== RPL17 (Large ribosomal subunit protein uL22), Oryctolagus cuniculus ==

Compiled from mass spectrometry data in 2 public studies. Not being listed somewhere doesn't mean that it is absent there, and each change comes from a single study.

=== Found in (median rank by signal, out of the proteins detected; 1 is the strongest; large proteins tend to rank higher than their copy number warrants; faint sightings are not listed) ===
  liver | rank 61 of 1100 (1 study)
  liver (Oryctolagus cuniculus with Rabbit haemorrhagic disease virus) | rank 70 of 1200 (1 study)
  heart left ventricle | rank 810 of 4300 (1 study)